Title: RPL28, Ribosomal protein L28 in Gallus gallus [Q5F346]

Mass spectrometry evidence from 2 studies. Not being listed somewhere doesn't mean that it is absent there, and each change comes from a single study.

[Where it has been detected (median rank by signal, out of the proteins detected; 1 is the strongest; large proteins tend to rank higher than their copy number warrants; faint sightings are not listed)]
  liver | rank 110 of 1200 (1 study)
  skeletal muscle | rank 120 of 1000 (1 study)
  DT40 cells | rank 440 of 6100 (1 study)